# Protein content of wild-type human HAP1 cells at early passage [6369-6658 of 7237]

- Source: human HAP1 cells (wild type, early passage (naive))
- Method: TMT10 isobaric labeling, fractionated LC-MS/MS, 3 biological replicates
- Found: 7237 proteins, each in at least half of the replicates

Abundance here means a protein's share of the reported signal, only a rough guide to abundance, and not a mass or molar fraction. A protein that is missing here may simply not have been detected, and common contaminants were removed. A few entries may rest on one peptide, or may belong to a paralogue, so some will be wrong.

USF1: 9.9 ppm; PACS2: 9.9 ppm; CCND2: 9.9 ppm; CTSF: 9.9 ppm; TUB: 9.9 ppm; EEIG2: 9.9 ppm; KLF13: 9.9 ppm; PTMS: 9.8 ppm; PDZD11: 9.8 ppm; SP3: 9.8 ppm; TGIF1: 9.8 ppm; JAGN1: 9.8 ppm; RHOF: 9.8 ppm; PSMG4: 9.8 ppm; OSBPL2: 9.8 ppm.
LSM8: 9.8 ppm; ZNF16: 9.8 ppm, detected in 2 of 3; PLXNA3: 9.8 ppm, detected in 2 of 3; RGPD8: 9.8 ppm, detected in 2 of 3; TCEAL5: 9.8 ppm, detected in 2 of 3; WT1: 9.8 ppm, detected in 2 of 3; NARF: 9.8 ppm; GPR107: 9.8 ppm; HERPUD1: 9.8 ppm; ZC3H3: 9.7 ppm; GRAMD4: 9.7 ppm, detected in 2 of 3; EXTL3: 9.7 ppm, detected in 2 of 3; GPRC5B: 9.6 ppm; OSBP2: 9.6 ppm; COQ3: 9.6 ppm, detected in 2 of 3.
CYLD: 9.6 ppm; FAM117B: 9.6 ppm; REST: 9.6 ppm; HEXIM2: 9.6 ppm, detected in 2 of 3; ANPEP: 9.6 ppm, detected in 2 of 3; MED13: 9.5 ppm; TET2: 9.5 ppm; FOXA1: 9.5 ppm; ATXN7: 9.5 ppm, detected in 2 of 3; HECA: 9.5 ppm; UBE2E3: 9.5 ppm, detected in 2 of 3; KIAA1549: 9.5 ppm, detected in 2 of 3; SHROOM3: 9.5 ppm, detected in 2 of 3; TTC14: 9.5 ppm, detected in 2 of 3; SP2: 9.5 ppm.
CLSTN1: 9.5 ppm, detected in 2 of 3; DZIP3: 9.5 ppm; KCTD12: 9.4 ppm, detected in 2 of 3; ATP5MJ: 9.4 ppm; FOPNL: 9.4 ppm; LMTK2: 9.4 ppm, detected in 2 of 3; GPSM2: 9.4 ppm; HDDC3: 9.4 ppm; SYNGR3: 9.4 ppm; MSL2: 9.4 ppm, detected in 2 of 3; ABCC5: 9.4 ppm, detected in 2 of 3; FAM11A: 9.3 ppm, detected in 2 of 3; TYK2: 9.3 ppm; TNFAIP8: 9.3 ppm, detected in 2 of 3; OSTM1: 9.3 ppm.
NOS1AP: 9.3 ppm, detected in 2 of 3; INO80C: 9.3 ppm, detected in 2 of 3; UPRT: 9.3 ppm, detected in 2 of 3; HCFC2: 9.3 ppm; NUBP1: 9.3 ppm; FAM92A1: 9.3 ppm; DCANP1: 9.3 ppm, detected in 2 of 3; TBC1D30: 9.3 ppm, detected in 2 of 3; SLC38A9: 9.3 ppm, detected in 2 of 3; JMJD4: 9.3 ppm, detected in 2 of 3; FBXW8: 9.3 ppm; HPGD: 9.2 ppm, detected in 2 of 3; HACD1: 9.2 ppm; CANT1: 9.2 ppm; ZZZ3: 9.2 ppm.
R3HDM2: 9.2 ppm; ATP1B2: 9.2 ppm, detected in 2 of 3; LNX2: 9.2 ppm; RGPD5: 9.2 ppm, detected in 2 of 3; SLC26A2: 9.2 ppm, detected in 2 of 3; ZFP90: 9.2 ppm, detected in 2 of 3; COX11: 9.2 ppm; COQ10B: 9.1 ppm, detected in 2 of 3; STARD3NL: 9.1 ppm, detected in 2 of 3; FANCB: 9.1 ppm, detected in 2 of 3; TM7SF2: 9.1 ppm, detected in 2 of 3; PITPNC1: 9.1 ppm, detected in 2 of 3; TRADD: 9.1 ppm; ZNF48: 9.1 ppm, detected in 2 of 3; TRIM14: 9.1 ppm, detected in 2 of 3.
LPIN3: 9.1 ppm, detected in 2 of 3; AHNAK2: 9.1 ppm, detected in 2 of 3; CNTFR: 9.1 ppm; RPP25L: 9.1 ppm; NEDD9: 9.1 ppm, detected in 2 of 3; PUS10: 9.1 ppm; STK33: 9 ppm; SNX29: 9 ppm, detected in 2 of 3; COX19: 9 ppm, detected in 2 of 3; ITGB5: 9 ppm, detected in 2 of 3; GCH1: 9 ppm, detected in 2 of 3; DLX5: 9 ppm, detected in 2 of 3; NUDT10: 8.9 ppm, detected in 2 of 3; TECPR2: 8.9 ppm; LDOC1: 8.9 ppm, detected in 2 of 3.
BMPR1A: 8.9 ppm, detected in 2 of 3; NECTIN1: 8.9 ppm, detected in 2 of 3; CACNB2: 8.9 ppm; NFIX: 8.9 ppm; CCDC71: 8.8 ppm, detected in 2 of 3; IGFBP2: 8.8 ppm, detected in 2 of 3; ANKRD16: 8.8 ppm, detected in 2 of 3; CHST12: 8.8 ppm; HVCN1: 8.8 ppm, detected in 2 of 3; STEAP2: 8.8 ppm, detected in 2 of 3; PANK3: 8.8 ppm, detected in 2 of 3; KLHDC2: 8.8 ppm, detected in 2 of 3; FNTB: 8.8 ppm, detected in 2 of 3; TMEM242: 8.8 ppm; KIF4B: 8.7 ppm.
MUTYH: 8.7 ppm; TMEM159: 8.7 ppm, detected in 2 of 3; FAM204A: 8.7 ppm, detected in 2 of 3; MAP3K6: 8.7 ppm, detected in 2 of 3; PPIP5K1: 8.7 ppm; CYTH1: 8.7 ppm; DNAJC30: 8.6 ppm, detected in 2 of 3; SDSL: 8.6 ppm, detected in 2 of 3; VAMP2: 8.6 ppm; CDH6: 8.6 ppm; ANKIB1: 8.6 ppm; CCND1: 8.6 ppm; ATG12: 8.6 ppm, detected in 2 of 3; SUMO3: 8.6 ppm; PHC3: 8.6 ppm.
DPY19L4: 8.6 ppm, detected in 2 of 3; KIRREL: 8.6 ppm; CHST7: 8.6 ppm, detected in 2 of 3; TXNDC16: 8.6 ppm, detected in 2 of 3; COX5A: 8.5 ppm, detected in 2 of 3; UQCC1: 8.5 ppm; C7ORF43: 8.5 ppm, detected in 2 of 3; TVP23C-CDRT4: 8.5 ppm; SCMH1: 8.5 ppm, detected in 2 of 3; AP3M2: 8.5 ppm; SNX14: 8.5 ppm; DAP: 8.5 ppm; PABPC4L: 8.5 ppm; DNAJB9: 8.5 ppm, detected in 2 of 3; SCARF2: 8.5 ppm.
RUSC1: 8.4 ppm, detected in 2 of 3; GNA14: 8.4 ppm, detected in 2 of 3; NADH dehydrogenase [ubiquinone] 1 alpha subcomplex subunit 11 (K7EK78): 8.4 ppm; KLHL36: 8.4 ppm; PAXX: 8.4 ppm, detected in 2 of 3; PLEKHA3: 8.4 ppm; FOXJ2: 8.4 ppm; HYKK: 8.4 ppm, detected in 2 of 3; PIK3CD: 8.4 ppm, detected in 2 of 3; MUM1: 8.4 ppm, detected in 2 of 3; DGAT1: 8.4 ppm; PUSL1: 8.4 ppm; YIF1A: 8.3 ppm; BLOC1S5: 8.3 ppm, detected in 2 of 3; CROT: 8.3 ppm, detected in 2 of 3.
DGKH: 8.3 ppm; ACYP2: 8.3 ppm, detected in 2 of 3; TLE2: 8.3 ppm; RAB38: 8.3 ppm, detected in 2 of 3; SEC11C: 8.3 ppm, detected in 2 of 3; ZC3H12C: 8.3 ppm, detected in 2 of 3; SERINC1: 8.3 ppm; NUTF2: 8.3 ppm; ZMIZ2: 8.2 ppm, detected in 2 of 3; MTIF3: 8.2 ppm, detected in 2 of 3; DCAF6: 8.2 ppm; MAU2: 8.2 ppm, detected in 2 of 3; ZNF511: 8.2 ppm; TRMT61B: 8.2 ppm, detected in 2 of 3; HSPBAP1: 8.1 ppm, detected in 2 of 3.
ARHGEF6: 8.1 ppm; RNF8: 8.1 ppm, detected in 2 of 3; GJB6: 8.1 ppm, detected in 2 of 3; PIGM: 8.1 ppm; CPTP: 8.1 ppm; BTN2A1: 8.1 ppm, detected in 2 of 3; EMB: 8.1 ppm, detected in 2 of 3; CYRIA: 8.1 ppm; DPF1: 8.1 ppm, detected in 2 of 3; ZRANB3: 8.1 ppm, detected in 2 of 3; EPHB2: 8.1 ppm, detected in 2 of 3; TEAD4: 8.1 ppm, detected in 2 of 3; INTS6L: 8.1 ppm, detected in 2 of 3; SLFN5: 8.1 ppm, detected in 2 of 3; AKR1C3: 8.1 ppm, detected in 2 of 3.
ADGRL1: 8 ppm; ABHD6: 8 ppm; C11ORF73: 8 ppm, detected in 2 of 3; ZUP1: 8 ppm; MKNK1: 8 ppm, detected in 2 of 3; PDSS1: 8 ppm, detected in 2 of 3; POLK: 8 ppm; SNAP47: 8 ppm; PKLR: 8 ppm, detected in 2 of 3; CYTH3: 8 ppm, detected in 2 of 3; TSC22D2: 7.9 ppm; PTMA: 7.9 ppm; TNFAIP2: 7.9 ppm; FXYD6: 7.9 ppm; RBPMS: 7.9 ppm, detected in 2 of 3.
CD58: 7.9 ppm; ZNF335: 7.9 ppm, detected in 2 of 3; MYO5C: 7.9 ppm, detected in 2 of 3; DEPDC7: 7.9 ppm; HSD11B2: 7.9 ppm, detected in 2 of 3; YIPF3: 7.9 ppm, detected in 2 of 3; SEPN1: 7.9 ppm, detected in 2 of 3; TRAF4: 7.8 ppm; RNF149: 7.8 ppm, detected in 2 of 3; SLC43A1: 7.8 ppm, detected in 2 of 3; BTBD10: 7.8 ppm, detected in 2 of 3; RWDD2B: 7.8 ppm, detected in 2 of 3; FAM210B: 7.8 ppm, detected in 2 of 3; SLX4IP: 7.8 ppm; TOMM40L: 7.8 ppm, detected in 2 of 3.
ASB1: 7.8 ppm; HELZ2: 7.8 ppm; GPRIN1: 7.7 ppm; ZCCHC10: 7.7 ppm; SPNS1: 7.7 ppm, detected in 2 of 3; HELQ: 7.7 ppm, detected in 2 of 3; RNF130: 7.7 ppm, detected in 2 of 3; XRCC3: 7.7 ppm, detected in 2 of 3; RAB4B: 7.7 ppm; PCMTD2: 7.6 ppm, detected in 2 of 3; PCBP4: 7.6 ppm; PDCD7: 7.6 ppm, detected in 2 of 3; ADPRH: 7.6 ppm, detected in 2 of 3; ZBTB34: 7.6 ppm, detected in 2 of 3; ATP2A3: 7.6 ppm.
POU3F2: 7.6 ppm, detected in 2 of 3; TMEM126B: 7.6 ppm, detected in 2 of 3; LDLR: 7.6 ppm; CEP152: 7.6 ppm, detected in 2 of 3; C6orf120: 7.6 ppm; SLC44A2: 7.6 ppm, detected in 2 of 3; ALG11: 7.5 ppm, detected in 2 of 3; C16ORF87: 7.5 ppm; AHDC1: 7.5 ppm, detected in 2 of 3; UQCC5: 7.5 ppm, detected in 2 of 3; TMEM243: 7.5 ppm, detected in 2 of 3; CCNY: 7.5 ppm; RNF216: 7.5 ppm, detected in 2 of 3; FBXL4: 7.5 ppm; MARCKS: 7.5 ppm, detected in 2 of 3.
TTC8: 7.5 ppm; SRR: 7.5 ppm, detected in 2 of 3; C6orf47: 7.5 ppm; CENPO: 7.5 ppm; C9ORF85: 7.5 ppm, detected in 2 of 3; CADPS: 7.4 ppm; UQCC6: 7.4 ppm; EPHA3: 7.4 ppm; PIGA: 7.4 ppm, detected in 2 of 3; EPC1: 7.4 ppm, detected in 2 of 3; RUNDC1: 7.4 ppm, detected in 2 of 3; ARHGAP27: 7.4 ppm, detected in 2 of 3; TSPAN15: 7.4 ppm, detected in 2 of 3; HOXA7: 7.3 ppm, detected in 2 of 3; SYNJ2: 7.3 ppm.
RNF168: 7.3 ppm; HOXC10: 7.3 ppm; KLHL8: 7.3 ppm, detected in 2 of 3; CCPG1: 7.3 ppm, detected in 2 of 3; CCDC28A: 7.3 ppm; CLYBL: 7.3 ppm, detected in 2 of 3; DUSP19: 7.3 ppm; CCDC77: 7.2 ppm, detected in 2 of 3; NFIA: 7.2 ppm; SGSM3: 7.2 ppm, detected in 2 of 3; OGFRL1: 7.2 ppm, detected in 2 of 3; POC1B: 7.2 ppm; GNG12: 7.2 ppm; GLCCI1: 7.2 ppm, detected in 2 of 3; FLT4: 7.2 ppm.
PRKAB2: 7.2 ppm, detected in 2 of 3; PLCD3: 7.2 ppm, detected in 2 of 3; MTMR10: 7.2 ppm; TUSC1: 7.2 ppm; FBXL16: 7.1 ppm.